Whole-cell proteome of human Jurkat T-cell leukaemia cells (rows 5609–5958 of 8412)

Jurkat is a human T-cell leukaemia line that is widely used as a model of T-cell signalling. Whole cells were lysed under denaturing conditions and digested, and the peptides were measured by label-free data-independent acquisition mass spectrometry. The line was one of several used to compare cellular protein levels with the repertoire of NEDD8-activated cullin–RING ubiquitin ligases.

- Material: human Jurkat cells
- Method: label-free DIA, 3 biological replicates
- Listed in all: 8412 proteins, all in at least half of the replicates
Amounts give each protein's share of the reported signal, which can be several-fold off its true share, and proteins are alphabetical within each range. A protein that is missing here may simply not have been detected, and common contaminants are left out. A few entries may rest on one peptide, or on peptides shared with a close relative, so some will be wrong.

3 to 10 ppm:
gene	protein id	protein
ABCC4	O15439	ATP-binding cassette sub-family C member 4
ABRAXAS1	Q6UWZ7	BRCA1-A complex subunit Abraxas 1
ACAP1	Q15027	Arf-GAP with coiled-coil, ANK repeat and PH domain-containing protein 1
ACYP2	P14621	Acylphosphatase-2
ADD2	P35612	Beta-adducin
ADNP2	Q6IQ32	Activity-dependent neuroprotector homeobox protein 2
AFTPH	Q6ULP2	Aftiphilin
AGGF1	Q8N302	Angiogenic factor with G patch and FHA domains 1
AGPAT5	Q9NUQ2	1-acyl-sn-glycerol-3-phosphate acyltransferase epsilon
AIF1L	Q9BQI0	Allograft inflammatory factor 1-like
AKAP13	Q12802	A-kinase anchor protein 13
AKIRIN2	Q53H80	Akirin-2
AMZ2	Q86W34	Archaemetzincin-2
ANKRD52	Q8NB46	Serine/threonine-protein phosphatase 6 regulatory ankyrin repeat subunit C
AP5B1	Q2VPB7	AP-5 complex subunit beta-1
ARHGAP10	A1A4S6	Rho GTPase-activating protein 10
ARHGEF40	Q8TER5	Rho guanine nucleotide exchange factor 40
ARL14EP	Q8N8R7	ARL14 effector protein
ARMC7	Q9H6L4	Armadillo repeat-containing protein 7
ARRB1	P49407	Beta-arrestin-1
ASB1	Q9Y576	Ankyrin repeat and SOCS box protein 1
ASPHD1	Q5U4P2	Aspartate beta-hydroxylase domain-containing protein 1
ASPM	Q8IZT6	Abnormal spindle-like microcephaly-associated protein
ATP13A3	A0A2R8Y635	Cation-transporting ATPase
ATP23	Q9Y6H3	Mitochondrial inner membrane protease ATP23 homolog
B3GLCT	Q6Y288	Beta-1,3-glucosyltransferase
BACH2	Q9BYV9	Transcription regulator protein BACH2
BANP	Q8N9N5	Protein BANP
BAP1	Q92560	Ubiquitin carboxyl-terminal hydrolase BAP1
BCAM	P50895	Basal cell adhesion molecule
BCL9	O00512	B-cell CLL/lymphoma 9 protein
BECN1	Q14457	Beclin-1
BET1L	Q9NYM9	BET1-like protein
BIN3	Q9NQY0	Bridging integrator 3
BORCS8	Q96FH0	BLOC-1-related complex subunit 8
C1orf198	Q9H425	Uncharacterized protein C1orf198
C3orf38	Q5JPI3	Uncharacterized protein C3orf38
C7orf25	Q9BPX7	UPF0415 protein C7orf25
CACHD1	Q5VU97	VWFA and cache domain-containing protein 1
CALD1	Q05682	Caldesmon
CAMKK2	Q96RR4	Calcium/calmodulin-dependent protein kinase kinase 2
CAMSAP2	Q08AD1	Calmodulin-regulated spectrin-associated protein 2
CAND2	O75155	Cullin-associated NEDD8-dissociated protein 2
CARNMT1	Q8N4J0	Carnosine N-methyltransferase
CCDC32	Q9BV29	Coiled-coil domain-containing protein 32
CCDC85B	Q15834	Coiled-coil domain-containing protein 85B
CCDC85C	A6NKD9	Coiled-coil domain-containing protein 85C
CD1C	P29017	T-cell surface glycoprotein CD1c
CD2	P06729	T-cell surface antigen CD2
CD28	P10747	T-cell-specific surface glycoprotein CD28
CD320	Q9NPF0	CD320 antigen
CDC42EP3	Q9UKI2	Cdc42 effector protein 3
CDIPT	O14735	CDP-diacylglycerol--inositol 3-phosphatidyltransferase
CDR2	Q01850	Cerebellar degeneration-related protein 2
CELF2	A0A0J9YXJ0	CUGBP Elav-like family member 2
CENPE	Q02224	Centromere-associated protein E
CENPT	Q96BT3	Centromere protein T
CENPU	Q71F23	Centromere protein U
CEP57	Q86XR8	Centrosomal protein of 57 kDa
CEP78	Q5JTW2	Centrosomal protein of 78 kDa
CGAS	Q8N884	Cyclic GMP-AMP synthase
CHST12	Q9NRB3	Carbohydrate sulfotransferase 12
CIC	I3L2J0	Protein capicua homolog
CLCN3	P51790	H(+)/Cl(-) exchange transporter 3
CLK2	P49760	Dual specificity protein kinase CLK2
COQ5	Q5HYK3	2-methoxy-6-polyprenyl-1,4-benzoquinol methylase, mitochondrial
COX6A1	P12074	Cytochrome c oxidase subunit 6A1, mitochondrial
CRCP	O75575	DNA-directed RNA polymerase III subunit RPC9
CRYBG1	Q9Y4K1	Beta/gamma crystallin domain-containing protein 1
CRYBG3	Q68DQ2	Very large A-kinase anchor protein
CTH	P32929	Cystathionine gamma-lyase
CTU2	Q2VPK5	Cytoplasmic tRNA 2-thiolation protein 2
CYBRD1	Q53TN4	Plasma membrane ascorbate-dependent reductase CYBRD1
DCAF12	Q5T6F0	DDB1- and CUL4-associated factor 12
DEGS1	O15121	Sphingolipid delta(4)-desaturase DES1
DESI2	Q9BSY9	Deubiquitinase DESI2
DFFB	O76075	DNA fragmentation factor subunit beta
DGLUCY	Q7Z3D6	D-glutamate cyclase, mitochondrial
DHX57	Q6P158	Putative ATP-dependent RNA helicase DHX57
DLG3	Q92796	Disks large homolog 3
DNAAF2	Q9NVR5	Protein kintoun
DOCK11	Q5JSL3	Dedicator of cytokinesis protein 11
DPH3	Q96FX2	Diphthamide biosynthesis protein 3
DUS1L	Q6P1R4	tRNA-dihydrouridine(16/17) synthase [NAD(P)(+)]-like
DUS2	Q9NX74	tRNA-dihydrouridine(20) synthase [NAD(P)+]-like
E2F3	O00716	Transcription factor E2F3
E2F6	O75461	Transcription factor E2F6
EEF1AKMT2	Q5JPI9	EEF1A lysine methyltransferase 2
EGFR	P00533	Epidermal growth factor receptor
EHBP1	Q8NDI1	EH domain-binding protein 1
EHMT1	Q9H9B1	Histone-lysine N-methyltransferase EHMT1
ELOVL1	Q9BW60	Very long chain fatty acid elongase 1
ELOVL4	Q9GZR5	Very long chain fatty acid elongase 4
EME1	Q96AY2	Structure-specific endonuclease subunit EME1
EPB41L5	Q9HCM4	Band 4.1-like protein 5
EPHB2	P29323	Ephrin type-B receptor 2
ESCO1	Q5FWF5	N-acetyltransferase ESCO1
ESPN	A0A1B0GUN9	Espin
FBN1	P35555	Fibrillin-1
FBRS	J3KNZ9	Probable fibrosin-1
FBXL12	Q9NXK8	F-box/LRR-repeat protein 12
FBXO4	Q9UKT5	F-box only protein 4
FCGRT	P55899	IgG receptor FcRn large subunit p51
FCSK	Q8N0W3	L-fucose kinase
FER	P16591	Tyrosine-protein kinase Fer
FOXA1/FOXA3	P55317	Hepatocyte nuclear factor 3-alpha
FOXN3/FOXN2	O00409	Forkhead box protein N3
FTL	P02792	Ferritin light chain
FUCA1	P04066	Tissue alpha-L-fucosidase
GAS2	O43903	Growth arrest-specific protein 2
GGNBP2	Q9H3C7	Gametogenetin-binding protein 2
GK	P32189	Glycerol kinase
GMEB1	Q9Y692	Glucocorticoid modulatory element-binding protein 1
GNAO1	P09471	Guanine nucleotide-binding protein G(o) subunit alpha
GPSM3	Q9Y4H4	G-protein-signaling modulator 3
GSN	P06396	Gelsolin
HDDC3	Q8N4P3	Guanosine-3',5'-bis(diphosphate) 3'-pyrophosphohydrolase MESH1
HEBP1	Q9NRV9	Heme-binding protein 1
HMBOX1	Q6NT76	Homeobox-containing protein 1
HMGCR	P04035	3-hydroxy-3-methylglutaryl-coenzyme A reductase
HOMER2	Q9NSB8	Homer protein homolog 2
HSP90AA4P	Q58FG1	Putative heat shock protein HSP 90-alpha A4
HSPB6	O14558	Heat shock protein beta-6
IFIT2	P09913	Interferon-induced protein with tetratricopeptide repeats 2
IFT172	Q9UG01	Intraflagellar transport protein 172 homolog
IKZF5	Q9H5V7	Zinc finger protein Pegasus
IL1RAP	Q9NPH3	Interleukin-1 receptor accessory protein
INPP5B	P32019	Type II inositol 1,4,5-trisphosphate 5-phosphatase
INPP5K	Q9BT40	Inositol polyphosphate 5-phosphatase K
IRAK1	P51617	Interleukin-1 receptor-associated kinase 1
ISCA1	Q9BUE6	Iron-sulfur cluster assembly 1 homolog, mitochondrial
ITGA5	P08648	Integrin alpha-5
ITGB5	P18084	Integrin beta-5
JMJD1C	Q15652	Probable JmjC domain-containing histone demethylation protein 2C
KCTD20	Q7Z5Y7	BTB/POZ domain-containing protein KCTD20
KCTD9	Q7L273	BTB/POZ domain-containing protein KCTD9
KDM2B	Q8NHM5	Lysine-specific demethylase 2B
KDM5A	P29375	Lysine-specific demethylase 5A
KDM5C	P41229	Lysine-specific demethylase 5C
KDM8	Q8N371	Bifunctional peptidase and arginyl-hydroxylase JMJD5
KIF14	Q15058	Kinesin-like protein KIF14
LAMB3	Q13751	Laminin subunit beta-3
LDLRAD4	O15165	Low-density lipoprotein receptor class A domain-containing protein 4
LIME1	A0A087WZP9	Lck-interacting transmembrane adapter 1
LIN37	Q96GY3	Protein lin-37 homolog
LIPT2	A6NK58	Octanoyl-[acyl-carrier-protein]:protein N-octanoyltransferase LIPT2, mitochondrial
LOC400499	Q6ZTK2	Putative uncharacterized protein LOC400499
LRP11	Q86VZ4	Low-density lipoprotein receptor-related protein 11
LRRC58	Q96CX6	Leucine-rich repeat-containing protein 58
LRRC8A	Q8IWT6	Volume-regulated anion channel subunit LRRC8A
LRRC8C	Q8TDW0	Volume-regulated anion channel subunit LRRC8C
MACROH2A2	Q9P0M6	Core histone macro-H2A.2
MANEA	Q5SRI9	Glycoprotein endo-alpha-1,2-mannosidase
MAP1B	P46821	Microtubule-associated protein 1B
MAPT	P10636	Microtubule-associated protein tau
MARCHF7	Q9H992	E3 ubiquitin-protein ligase MARCHF7
MCEE	Q96PE7	Methylmalonyl-CoA epimerase, mitochondrial
MCM10	Q7L590	Protein MCM10 homolog
MICOS10	Q5TGZ0	MICOS complex subunit MIC10
MICU2	Q8IYU8	Calcium uptake protein 2, mitochondrial
MIER3	Q7Z3K6	Mesoderm induction early response protein 3
MIOS	Q9NXC5	GATOR2 complex protein MIOS
MKNK1	Q9BUB5	MAP kinase-interacting serine/threonine-protein kinase 1
MLKL	Q8NB16	Mixed lineage kinase domain-like protein
MMP24OS	A0A0U1RRL7	Protein MMP24OS
MMS22L	Q6ZRQ5	Protein MMS22-like
MORC2	Q9Y6X9	ATPase MORC2
MRPL35	Q9NZE8	Large ribosomal subunit protein bL35m
MRPL42	Q9Y6G3	Large ribosomal subunit protein mL42
MRPL51	Q4U2R6	Large ribosomal subunit protein mL51
MRPS18A	Q9NVS2	Large ribosomal subunit protein mL66
MRPS21	P82921	Small ribosomal subunit protein bS21m
MSH2	P43246	DNA mismatch repair protein Msh2
MSL2	Q9HCI7	E3 ubiquitin-protein ligase MSL2
MT-ND1	P03886	NADH-ubiquinone oxidoreductase chain 1
MT-ND4	P03905	NADH-ubiquinone oxidoreductase chain 4
MTFR1L	Q9H019	Mitochondrial fission regulator 1-like
MTG1	Q9BT17	Mitochondrial ribosome-associated GTPase 1
MTIF3	Q9H2K0	Translation initiation factor IF-3, mitochondrial
MTM1	Q13496	Myotubularin
MTX3	Q5HYI7	Metaxin-3
MZT1	Q08AG7	Mitotic-spindle organizing protein 1
NAT1	P18440	Arylamine N-acetyltransferase 1
NAT9	Q9BTE0	Alpha/beta-tubulin-N-acetyltransferase 9
NDUFAF6	Q330K2	NADH dehydrogenase (ubiquinone) complex I, assembly factor 6
NECTIN2	Q92692	Nectin-2
NF2	P35240	Merlin
NHLRC3	Q5JS37	NHL repeat-containing protein 3
NOMO1	Q15155	BOS complex subunit NOMO1
NPAT	Q14207	Protein NPAT
NUFIP1	Q9UHK0	FMR1-interacting protein NUFIP1
OPA3	Q9H6K4	Optic atrophy 3 protein
ORC6	Q9Y5N6	Origin recognition complex subunit 6
OSTM1	Q86WC4	Osteopetrosis-associated transmembrane protein 1
OXNAD1	Q96HP4	Oxidoreductase NAD-binding domain-containing protein 1
OXR1	Q8N573	Oxidation resistance protein 1
PAN3	Q58A45	PAN2-PAN3 deadenylation complex subunit PAN3
PANK4	Q9NVE7	4'-phosphopantetheine phosphatase
PAXIP1	Q6ZW49	PAX-interacting protein 1
PBXIP1	Q96AQ6	Pre-B-cell leukemia transcription factor-interacting protein 1
PCDH9	Q9HC56	Protocadherin-9
PDP1	Q9P0J1	[Pyruvate dehydrogenase [acetyl-transferring]]-phosphatase 1, mitochondrial
PEX7	O00628	Peroxisomal targeting signal 2 receptor
PFKFB2	O60825	6-phosphofructo-2-kinase/fructose-2,6-bisphosphatase 2
PFKFB3	Q16875	6-phosphofructo-2-kinase/fructose-2,6-bisphosphatase 3
PHC1	P78364	Polyhomeotic-like protein 1
PI16	Q6UXB8	Peptidase inhibitor 16
PI4K2B	Q8TCG2	Phosphatidylinositol 4-kinase type 2-beta
PIGU	Q9H490	GPI-anchor transamidase component PIGU
PIK3R2	O00459	Phosphatidylinositol 3-kinase regulatory subunit beta
PJA1	Q8NG27	E3 ubiquitin-protein ligase Praja-1
PLEK2	Q9NYT0	Pleckstrin-2
PLEKHA2	Q9HB19	Pleckstrin homology domain-containing family A member 2
PLEKHA7	Q6IQ23	Pleckstrin homology domain-containing family A member 7
PLEKHO2	Q8TD55	Pleckstrin homology domain-containing family O member 2
PLOD3	O60568	Multifunctional procollagen lysine hydroxylase and glycosyltransferase LH3
PODXL	O00592	Podocalyxin
POLR3D	P05423	DNA-directed RNA polymerase III subunit RPC4
POLR3K	Q9Y2Y1	DNA-directed RNA polymerase III subunit RPC10
POM121	Q96HA1	Nuclear envelope pore membrane protein POM 121
POP5	Q969H6	Ribonuclease P/MRP protein subunit POP5
PPP1R12C	Q9BZL4	Protein phosphatase 1 regulatory subunit 12C
PRXL2B	Q8TBF2	Prostamide/prostaglandin F synthase
PTDSS2	Q9BVG9	Phosphatidylserine synthase 2
PTK2	Q05397	Focal adhesion kinase 1
PTPRF	P10586	Receptor-type tyrosine-protein phosphatase F
PTPRK	Q15262	Receptor-type tyrosine-protein phosphatase kappa
PUS10	Q3MIT2	tRNA pseudouridine synthase Pus10
QPRT	Q15274	Nicotinate-nucleotide pyrophosphorylase [carboxylating]
R3HCC1L	Q7Z5L2	Coiled-coil domain-containing protein R3HCC1L
R3HDM4	Q96D70	R3H domain-containing protein 4
RAB29	O14966	Ras-related protein Rab-7L1
RAB31	Q13636	Ras-related protein Rab-31
RAD51C	O43502	DNA repair protein RAD51 homolog 3
RAD54B	Q9Y620	DNA repair and recombination protein RAD54B
RBBP8	Q99708	DNA endonuclease RBBP8
RBFOX2	O43251	RNA binding protein fox-1 homolog 2
REEP5	Q00765	Receptor expression-enhancing protein 5
REPIN1	Q9BWE0	DNA-binding protein REPIN1
RFTN1	Q14699	Raftlin
RFX7	Q2KHR2	DNA-binding protein RFX7
RFXAP	O00287	Regulatory factor X-associated protein
RGPD1/RGPD2	P0DJD0	RANBP2-like and GRIP domain-containing protein 1
RGS19	P49795	Regulator of G-protein signaling 19
RHOF	Q9HBH0	Rho-related GTP-binding protein RhoF
RNASET2	O00584	Ribonuclease T2
RNF168	Q8IYW5	E3 ubiquitin-protein ligase RNF168
RNF220	Q5VTB9	E3 ubiquitin-protein ligase RNF220
RNPC3	Q96LT9	RNA-binding region-containing protein 3
RPAP2	Q8IXW5	Putative RNA polymerase II subunit B1 CTD phosphatase RPAP2
RPP14	O95059	Ribonuclease P protein subunit p14
RPS6KB2	Q9UBS0	Ribosomal protein S6 kinase beta-2
RPUSD3	Q6P087	Mitochondrial mRNA pseudouridine synthase RPUSD3
RREB1	Q92766	Ras-responsive element-binding protein 1
RTKN	Q9BST9	Rhotekin
RUBCN	Q92622	Run domain Beclin-1-interacting and cysteine-rich domain-containing protein
S100A14	Q9HCY8	Protein S100-A14
SAMD4B	Q5PRF9	Protein Smaug homolog 2
SAP30L	Q9HAJ7	Histone deacetylase complex subunit SAP30L
SC5D	O75845	Lathosterol oxidase
SCD5	Q86SK9	Stearoyl-CoA desaturase 5
SDC3	O75056	Syndecan-3
SEPSECS	Q9HD40	O-phosphoseryl-tRNA(Sec) selenium transferase
SFT2D3	Q587I9	Vesicle transport protein SFT2C
SHPRH	Q149N8	E3 ubiquitin-protein ligase SHPRH
SIN3B	O75182	Paired amphipathic helix protein Sin3b
SIX4	Q9UIU6	Homeobox protein SIX4
SKI	P12755	Ski oncogene
SLAMF6	Q96DU3	SLAM family member 6
SLC10A7	Q0GE19	Sodium/bile acid cotransporter 7
SLC25A20	O43772	Mitochondrial carnitine/acylcarnitine carrier protein
SLC30A7	Q8NEW0	Zinc transporter 7
SLC39A10	Q9ULF5	Zinc transporter ZIP10
SLC43A3	Q8NBI5	Equilibrative nucleobase transporter 1
SLC49A4	Q96SL1	Solute carrier family 49 member 4
SLC5A6	Q9Y289	Sodium-dependent multivitamin transporter
SLIT1	O75093	Slit homolog 1 protein
SMARCA2	P51531	SWI/SNF-related matrix-associated actin-dependent regulator of chromatin subfamily A member 2
SMCR8	Q8TEV9	Guanine nucleotide exchange protein SMCR8
SNAP47	Q5SQN1	Synaptosomal-associated protein 47
SNX13	Q9Y5W8	Sorting nexin-13
SORL1	Q92673	Sortilin-related receptor
SPA17	Q15506	Sperm surface protein Sp17
SPG7	Q9UQ90	Mitochondrial inner membrane m-AAA protease component paraplegin
SPTBN2	O15020	Spectrin beta chain, non-erythrocytic 2
SRBD1	Q8N5C6	S1 RNA-binding domain-containing protein 1
SRC	P12931	Proto-oncogene tyrosine-protein kinase Src
SRCAP	Q6ZRS2	Helicase SRCAP
STARD7	Q9NQZ5	StAR-related lipid transfer protein 7, mitochondrial
STK17A	Q9UEE5	Serine/threonine-protein kinase 17A
STK25	O00506	Serine/threonine-protein kinase 25
STMN3	Q9NZ72	Stathmin-3
STX16	O14662	Syntaxin-16
STX17	P56962	Syntaxin-17
STX2	P32856	Syntaxin-2
TADA3	O75528	Transcriptional adapter 3
TAF7	Q15545	Transcription initiation factor TFIID subunit 7
TAF8	Q7Z7C8	Transcription initiation factor TFIID subunit 8
TASOR2	Q5VWN6	Protein TASOR 2
TAX1BP1	Q86VP1	Tax1-binding protein 1
TBC1D23	Q9NUY8	TBC1 domain family member 23
TBC1D24	Q9ULP9	TBC1 domain family member 24
TDRD7	Q8NHU6	Tudor domain-containing protein 7
TERF1	P54274	Telomeric repeat-binding factor 1
TESC	Q96BS2	Calcineurin B homologous protein 3
TGFBRAP1	Q8WUH2	Transforming growth factor-beta receptor-associated protein 1
THTPA	Q9BU02	Thiamine-triphosphatase
TJAP1	Q5JTD0	Tight junction-associated protein 1
TMEM41A	Q96HV5	Transmembrane protein 41A
TMEM41B	Q5BJD5	Transmembrane protein 41B
TNFRSF10B	O14763	Tumor necrosis factor receptor superfamily member 10B
TNK1	Q13470	Non-receptor tyrosine-protein kinase TNK1
TRIM41	Q8WV44	E3 ubiquitin-protein ligase TRIM41
TRMT11	Q7Z4G4	tRNA (guanine(10)-N(2))-methyltransferase TRMT11
TRPC4AP	Q8TEL6	Short transient receptor potential channel 4-associated protein
TSC1	Q92574	Hamartin
TSC22D1	Q15714	TSC22 domain family protein 1
TSPYL1	Q9H0U9	Testis-specific Y-encoded-like protein 1
TTC3	P53804	E3 ubiquitin-protein ligase TTC3
TTL	Q8NG68	Tubulin--tyrosine ligase
TWSG1	Q9GZX9	Twisted gastrulation protein homolog 1
TYW3	Q6IPR3	tRNA wybutosine-synthesizing protein 3 homolog
UBAC2	Q8NBM4	Ubiquitin-associated domain-containing protein 2
UCK1	Q9HA47	Uridine-cytidine kinase 1
UNC13B	O14795	Protein unc-13 homolog B
UPRT	Q96BW1	Uracil phosphoribosyltransferase homolog
URGCP	Q8TCY9	Up-regulator of cell proliferation
USP18	Q9UMW8	Ubl carboxyl-terminal hydrolase 18
USP32	Q8NFA0	Ubiquitin carboxyl-terminal hydrolase 32
USP33	Q8TEY7	Ubiquitin carboxyl-terminal hydrolase 33
UXS1	Q8NBZ7	UDP-glucuronic acid decarboxylase 1
VAMP2	P63027	Vesicle-associated membrane protein 2
VPS50	Q96JG6	Syndetin
WARS2	Q9UGM6	Tryptophan--tRNA ligase, mitochondrial
WNK2	Q9Y3S1	Serine/threonine-protein kinase WNK2
XPO6	Q96QU8	Exportin-6
YAP1	P46937	Transcriptional coactivator YAP1
YBEY	P58557	Endoribonuclease YbeY
YES1	P07947	Tyrosine-protein kinase Yes
YIF1B	Q5BJH7	Protein YIF1B
YIPF3	Q9GZM5	Protein YIPF3
ZBED1	O96006	E3 SUMO-protein ligase ZBED1
ZCCHC7	Q8N3Z6	Zinc finger CCHC domain-containing protein 7
ZDHHC18	Q9NUE0	Palmitoyltransferase ZDHHC18
ZDHHC3	Q9NYG2	Palmitoyltransferase ZDHHC3
ZFYVE16	Q7Z3T8	Zinc finger FYVE domain-containing protein 16
ZNF217	O75362	Zinc finger protein 217
ZNF511	Q8NB15	Zinc finger protein 511
ZNF747	Q9BV97	Zinc finger protein 747
ZNF800	Q2TB10	Zinc finger protein 800